## TGGT1_233480 (SAG-related sequence SRS29C), Toxoplasma gondii

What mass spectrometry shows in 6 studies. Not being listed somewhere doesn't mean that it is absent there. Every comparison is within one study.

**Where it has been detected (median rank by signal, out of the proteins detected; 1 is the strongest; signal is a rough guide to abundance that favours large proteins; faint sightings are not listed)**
tachyzoites  no. 260 of 4400 (3 studies, 250 to 440)
cultured cells  no. 370 of 2600 (1 study)

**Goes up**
cultured human cells; Toxoplasma gondii infection vs uninfected: quantified only in infected (n=6)
Toxoplasma gondii tachyzoites (RH dKU80 background) complemented with TgPRO, grown in human fibroblasts and isolated; 1% oxygen vs 21% oxygen, in parasites with RNA-binding-deficient TgPRO mutant: 1.4× (n=3)